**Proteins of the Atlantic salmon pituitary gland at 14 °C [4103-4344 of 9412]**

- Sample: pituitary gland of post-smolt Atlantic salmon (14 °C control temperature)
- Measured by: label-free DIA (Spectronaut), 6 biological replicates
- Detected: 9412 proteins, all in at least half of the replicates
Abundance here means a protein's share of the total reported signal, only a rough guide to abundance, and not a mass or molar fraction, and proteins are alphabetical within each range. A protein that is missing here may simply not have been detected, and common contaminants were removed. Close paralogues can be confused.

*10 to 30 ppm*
3-hydroxyanthranilate 3,4-dioxygenase (3HAO); GTP:AMP phosphotransferase AK3, mitochondrial (ak3); A-kinase anchor protein 9 isoform X1 (akap9); Betaine--homocysteine S-methyltransferase 1 (bhmt); CXXC motif containing zinc binding protein (CA123); Coiled-coil domain-containing protein 25 (ccdc25); Integrator complex subunit 11 (cpsf3l); Cold shock domain-containing protein E1 isoform X1 (csde1); Cytochrome b5 (CYB5); Digestive cysteine proteinase 1 (CYSP2); Uroporphyrinogen decarboxylase (DCUP); DnaJ homolog subfamily C member 9 (dnajc9); Elongation factor 1 gamma (Ef-1g); Protein 4.1 isoform X1 (epb41); Exosome complex component CSL4 isoform X2 (exosc1); Follistatin-related protein 1 (fstl1); Glyceraldehyde-3-phosphate dehydrogenase (gapdh); Glycosyltransferase 8 domain-containing protein 1 isoform X1 (glt8d1); Glycolipid transfer protein (gltp); alanine transaminase (gpt2).
Hyaluronan-binding protein 2 isoform X1 (habp2); Hematopoietic cell-specific Lyn substrate 1 isoform X1 (hcls1); Inhibitor of growth protein (ing5); Integrin beta (itgb4); [histone H3]-trimethyl-L-lysine(9) demethylase (kdm4a); Leucine carboxyl methyltransferase 1 (LCMT1); Ubiquitin-conjugating enzyme E2 variant 1 (LOC100136508); Protein AMBP (LOC100136563); RNA-binding protein 7 isoform X1 (LOC100195238); Protein kinase C-binding protein 1 isoform X1 (LOC100195767); Serine (Or cysteine) proteinase inhibitor clade E, nexin, plasminogen activator inhibitor type 1-like (LOC100196662); 5-phosphohydroxy-L-lysine phospho-lyase (LOC100286425); AP-1 complex subunit gamma (LOC100380629); Histone-binding protein N1/N2-like isoform X1 (LOC106560435); Actin-related protein 2/3 complex subunit 5 (LOC106560562); C-Jun-amino-terminal kinase-interacting protein 2-like isoform X1 (LOC106561234); Bcl-2-like protein 13 (LOC106561371); Probable 2-oxoglutarate dehydrogenase E1 component DHKTD1, mitochondrial (LOC106561658); Sulfide:quinone oxidoreductase, mitochondrial-like isoform X1 (LOC106561757); Protein quaking-A isoform X1 (LOC106561796).
Tumor necrosis factor receptor type 1-associated DEATH domain protein (LOC106562229); Cleavage and polyadenylation specificity factor subunit 7-like isoform X1 (LOC106562322); GTPase-activating Rap/Ran-GAP domain-like protein 3 isoform X1 (LOC106562762); RNA-binding protein 4-like (LOC106563702); Sister chromatid cohesion protein PDS5 homolog B-like (LOC106563851); cAMP-dependent protein kinase (LOC106564260); Neuronal pentraxin receptor-like (LOC106564333); AP-1 complex subunit mu-2-like (LOC106564498); Calpain-1 catalytic subunit-like (LOC106565008); Methyltransferase-like protein 7A (LOC106565596); Host cell factor 1-like isoform X1 (LOC106565771); Cadherin-4-like isoform X1 (LOC106565798); Transmembrane 9 superfamily member (LOC106566422); Plexin A3-like isoform X1 (LOC106566493); Tight junction protein ZO-2-like isoform X1 (LOC106566671); Oxysterol-binding protein (LOC106566795); Calcium-transporting ATPase (LOC106566841); Transcription factor CP2-like isoform X1 (LOC106567167); Long-chain-fatty-acid--CoA ligase (LOC106567519); Centromere/kinetochore protein zw10 homolog (LOC106567722).
Protein POF1B-like isoform X1 (LOC106567888); Nuclear pore complex protein Nup98-Nup96 (LOC106567908); Arginine--tRNA ligase, cytoplasmic (LOC106568002); Glypican-1-like (LOC106568852); Carbonic anhydrase-related protein-like isoform X1 (LOC106568872); Calsyntenin-2-like isoform X1 (LOC106568935); Apoptosis regulator Bcl-2-like isoform X1 (LOC106569189); Cytochrome c oxidase assembly factor 1 homolog (LOC106569212); Kinesin-like protein (LOC106569631); RING-type E3 ubiquitin transferase (LOC106569745); exo-alpha-sialidase (LOC106570060); Regulation of nuclear pre-mRNA domain-containing protein 1A-like (LOC106570487); MAGUK p55 subfamily member 6-like isoform X1 (LOC106570530); Cysteine and histidine-rich protein 1-like isoform X1 (LOC106570636); Myotubularin-related protein 9-like (LOC106571078); Ras-related protein Rab-15-like (LOC106571087); RalBP1-associated Eps domain-containing protein 1-like isoform X1 (LOC106571410); Rab3 GTPase-activating protein non-catalytic subunit-like isoform X1 (LOC106572210); WD repeat-containing protein 13-like isoform X1 (LOC106572373); Probable carboxypeptidase PM20D1.2 (LOC106572400).
Serine/threonine-protein phosphatase (LOC106572628); Phosphoinositide phospholipase C (LOC106572832); Early endosome antigen 1-like isoform X1 (LOC106573307); Fibronectin (LOC106573536); Zinc finger RNA-binding protein-like isoform X1 (LOC106573822); Glutamate receptor (LOC106573964); PDZ domain-containing protein GIPC3-like isoform X1 (LOC106574151); ATP-binding cassette sub-family B member 6 (LOC106574324); Amino-terminal enhancer of split-like isoform X2 (LOC106574496); phosphatidylinositol-3,4-bisphosphate 4-phosphatase (LOC106574620); Glycerol-3-phosphate dehydrogenase (LOC106575257); Propionyl-CoA carboxylase alpha chain, mitochondrial-like (LOC106575684); YY1-associated factor 2-like (LOC106576513); Neurotrypsin (LOC106576964); Phosphatidylinositol 3,4,5-trisphosphate 3-phosphatase and dual-specificity protein phosphatase PTEN (LOC106577009); Uncharacterized protein LOC106577281 (LOC106577281); AP-1 complex subunit sigma-1A-like isoform X1 (LOC106577896); Retinol-binding protein 4-B (LOC106578982); Microtubule-associated protein (LOC106579667); Endonuclease domain-containing 1 protein-like (LOC106579786).
Golgi-associated plant pathogenesis-related protein 1-like isoform X1 (LOC106579976); Mothers against decapentaplegic homolog (LOC106580048); Protein disulfide-isomerase (LOC106580339); U6 snRNA-associated Sm-like protein LSm1 (LOC106580576); Protein rapunzel isoform X2 (LOC106580635); NADPH--cytochrome P450 reductase (LOC106580677); Protein unc-119 homolog A-like (LOC106581034); Calcium-binding protein 39 (LOC106581356); Ragulator complex protein LAMTOR1 (LOC106581407); Radixin isoform X1 (LOC106582091); Ankyrin repeat and MYND domain-containing protein 2-like (LOC106582298); Ubiquinol-cytochrome-c reductase complex assembly factor 1 (LOC106582647); RNA-binding protein 6-like isoform X1 (LOC106582758); Serine/threonine-protein phosphatase 4 regulatory subunit 2-B-like isoform X1 (LOC106582851); Death-inducer obliterator 1-like isoform X1 (LOC106582908); Cytochrome b-c1 complex subunit 1, mitochondrial-like (LOC106582918); Endoplasmic reticulum lectin (LOC106583228); Guanine nucleotide exchange factor MSS4-like (LOC106583260); Protein canopy homolog 2-like (LOC106583349); Calcium-transporting ATPase (LOC106583499).
Constitutive coactivator of PPAR-gamma-like protein 1 homolog isoform X3 (LOC106583833); vesicle-fusing ATPase (LOC106584355); Neurofilament medium polypeptide-like (LOC106584919); Erlin-2-like isoform X1 (LOC106585112); Succinyl-CoA:3-ketoacid-coenzyme A transferase (LOC106585202); CAP-Gly domain-containing linker protein 1-like isoform X1 (LOC106585282); Long-chain-fatty-acid--CoA ligase (LOC106585590); Anion exchange protein (LOC106586002); Pyridoxal kinase (LOC106586273); Translin (LOC106586424); Spore wall protein 2-like (LOC106586558); [tau protein] kinase (LOC106586650); Solute carrier family 12 member 2-like isoform X1 (LOC106587038); Cytochrome b5-like (LOC106587180); Plakophilin-3-like isoform X1 (LOC106587473); Protein unc-13 homolog B-like (LOC106587638); EGF-like repeat and discoidin I-like domain-containing protein 3 (LOC106587720); Ubiquitin carboxyl-terminal hydrolase (LOC106588341); Nascent polypeptide-associated complex subunit alpha, muscle-specific form-like (LOC106588372); Poliovirus receptor-like isoform X1 (LOC106588412).
Transcription initiation factor TFIID subunit 5-like (LOC106588642); Heat shock factor protein 1-like isoform X1 (LOC106588963); Class A basic helix-loop-helix protein 15-like (LOC106589580); Exportin-5-like (LOC106589781); Nuclear receptor-binding protein 2-like (LOC106590177); DnaJ homolog subfamily C member 13-like isoform X1 (LOC106590186); Nucleoporin p58/p45-like isoform X1 (LOC106590573); Fascin (LOC106591642); 4-aminobutyrate aminotransferase, mitochondrial-like (LOC106591689); WD repeat domain phosphoinositide-interacting protein 2 (LOC106592102); Collagen alpha-2(VI) chain-like (LOC106592181); Extracellular matrix protein 1-like (LOC106593883); non-specific serine/threonine protein kinase (LOC106594038); Coronin-7-like (LOC106594726); Uncharacterized protein LOC106594836 (LOC106594836); 2-hydroxyacylsphingosine 1-beta-galactosyltransferase-like (LOC106595509); Activating transcription factor 7-interacting protein 1-like (LOC106595583); Protein kinase C (LOC106595901); Collagen alpha-2(VI) chain-like (LOC106596129); Adenylate kinase isoenzyme 1-like (LOC106596444).
Rab-3A-interacting protein-like (LOC106596916); Exocyst complex component 3-like (LOC106599297); Synaptosomal-associated protein 47-like isoform X1 (LOC106599880); C2H2-type domain-containing protein (LOC106599937); protein-tyrosine-phosphatase (LOC106600038); Uncharacterized protein si:ch211-91p5.3 isoform X1 (LOC106600195); 5'-AMP-activated protein kinase subunit beta-2-like (LOC106600564); Procollagen galactosyltransferase 1-like (LOC106600909); 5'-nucleotidase (LOC106601014); Noelin-2-like isoform X1 (LOC106601278); Oxidoreductase GLYR1 isoform X1 (LOC106601997); Cdc42 effector protein 4-like (LOC106602028); Clathrin light chain (LOC106602594); NAD(P)(+)--arginine ADP-ribosyltransferase (LOC106602776); Protein NipSnap homolog 2-like (LOC106602830); Rab proteins geranylgeranyltransferase component A 2-like isoform X1 (LOC106602942); Ras-related protein Rab-1B-like (LOC106602974); Spectrin beta chain (LOC106603118); Zinc finger protein-like 1 (LOC106603132); Non-histone chromosomal protein HMG-14A-like (LOC106603327).
Serine/threonine-protein phosphatase (LOC106603816); Clathrin interactor 1-like (LOC106604281); Electron transfer flavoprotein-ubiquinone oxidoreductase (LOC106604511); Nucleoside diphosphate-linked moiety X motif 17 (LOC106605435); Parvalbumin (LOC106606661); Anion exchange protein (LOC106606856); Synaptonemal complex protein SC65-like (LOC106607276); Ras-related protein Rab-5C-like isoform X1 (LOC106607292); Adenosine 3'-phospho 5'-phosphosulfate transporter 1-like isoform X1 (LOC106607600); Serine/threonine-protein phosphatase 4 regulatory subunit 3-like isoform X1 (LOC106607635); protein-tyrosine-phosphatase (LOC106607755); Visinin-like protein 1 (LOC106608116); Translation initiation factor eIF-2B subunit delta-like (LOC106608321); Wiskott-Aldrich syndrome protein family member (LOC106609034); Nuclear receptor-interacting protein 2-like (LOC106609461); Fibrinogen gamma chain-like (LOC106609923); Protein Z-dependent protease inhibitor-like (LOC106611008); Cysteine-rich protein 2-like (LOC106611283); FAS-associated factor 2 (LOC106612308); Remodeling and spacing factor 1-like isoform X1 (LOC106612877).
WD repeat and FYVE domain-containing protein 1-like (LOC106613124); Ephexin-1-like isoform X1 (LOC106613164); Dynamin-like 120 kDa protein, mitochondrial (LOC106613511); BTB/POZ domain-containing protein 2-like isoform X1 (LOC106613767); Oxysterol-binding protein (LOC106613854); palmitoyl-protein hydrolase (LYPL1); Monoglyceride lipase (MGLL); 55 kDa erythrocyte membrane protein (mpp1); DNA mismatch repair protein (msh2); Myosin light polypeptide 6B (MYL6B); Alpha-galactosidase (NAGAB); NADH dehydrogenase [ubiquinone] 1 alpha subcomplex subunit 5 (NDUA5); Neudesin isoform X1 (nenf); Nuclear transcription factor Y subunit beta (nfyb); Neuropilin (nrp2); Bis(5'-nucleosyl)-tetraphosphatase [asymmetrical] (nudt2); Protein disulfide-isomerase A5 isoform X1 (pdia5); Phosphoethanolamine N-methyltransferase 3 (PEAM3); Prefoldin subunit 6 (PFD6); Phosphoglycerate mutase family member 5 (PGAM5).
Phosphorylated adapter RNA export protein (phax); Thymus-specific serine protease isoform X1 (prss16); N-acylglucosamine 2-epimerase (renbp); Replication factor C subunit 3 isoform X1 (rfc3); U3 small nucleolar RNA-interacting protein 2 (rrp9); SPARC-related modular calcium-binding protein 1 (smoc1); Sorting nexin-19 isoform X1 (snx19); Sperm surface protein Sp17 isoform X1 (spa17); Transcription initiation factor TFIID subunit 7 (TAF7); TBC1 domain family member 24 (tbc1d24); Thioesterase superfamily member 2 (THEM2); Protein TMED8 (tmed8); tRNA-splicing endonuclease subunit Sen34 (tsen34); Tetraspanin (TSN7); Ubiquitin-conjugating enzyme E2 R1 (UB2R1); U3 small nucleolar RNA-associated protein 15 homolog (UTP15); Vacuolar protein sorting-associated protein 26B-B (V26BB); Vacuolar protein sorting-associated protein 51 homolog (vps51); von Willebrand factor A domain-containing protein 8 (vwa8); Ribosome biogenesis protein wdr12 (wdr12).
U5 small nuclear ribonucleoprotein 40 kDa protein-like (WDR57); E3 ubiquitin-protein ligase KCMF1 (YOY6).